# Hgh1 Protein HGH1 homolog, Rattus norvegicus

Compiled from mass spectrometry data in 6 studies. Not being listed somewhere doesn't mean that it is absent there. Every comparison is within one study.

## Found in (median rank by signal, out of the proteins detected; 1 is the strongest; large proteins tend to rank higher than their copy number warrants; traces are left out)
  PC12 cells | no. 1700 of 3900 (1 study)
  heart primordium | no. 2400 of 7200 (1 study)
  primitive heart tube | no. 2600 of 7100 (1 study)
  RCS cells | no. 2200 of 3400 (1 study)
  INS-1 cells | no. 3300 of 5000 (1 study)
  INS-1E cells | no. 6600 of 10000 (1 study)

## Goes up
  6 h after oleic acid vs before treatment, in lung tissue of rats: 1.8-fold (n=3)
  24 h after oleic acid vs before treatment, in lung tissue of rats: 1.9-fold (n=3)

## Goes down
  Torin1 vs untreated, wild type, in rat RCS chondrosarcoma cells: 1.7-fold (n=4)
  Torin1 vs untreated, Fam134a knockout, in rat RCS chondrosarcoma cells: 1.9-fold (n=4)
  Torin1 vs untreated, Fam134a/b/c triple knockout, in rat RCS chondrosarcoma cells: 1.9-fold (n=4)
  Torin1 vs untreated, Tex264 knockout, in rat RCS chondrosarcoma cells: 1.7-fold (n=4)

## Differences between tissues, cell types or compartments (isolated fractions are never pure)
  cytoplasm vs total lysate, in Rattus norvegicus INS-1E cells: 2.4-fold higher (n=3)